# Oryza sativa Os11g0103900 protein (Os11g0103900)

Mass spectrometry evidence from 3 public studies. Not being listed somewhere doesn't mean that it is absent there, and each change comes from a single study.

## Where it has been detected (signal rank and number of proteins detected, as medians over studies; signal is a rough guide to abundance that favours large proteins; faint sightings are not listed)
• seed	rank 820 of 6000 (1 study)
• leaf	rank 1900 of 7700 (2 studies, 1800 to 2000)

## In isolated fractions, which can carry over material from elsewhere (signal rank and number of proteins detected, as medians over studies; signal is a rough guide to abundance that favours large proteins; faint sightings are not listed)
• mature grain, starch granules	rank 330 of 1200 (1 study)

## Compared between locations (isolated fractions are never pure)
• seed vs leaf — Oryza sativa — 3.5× higher (n=3)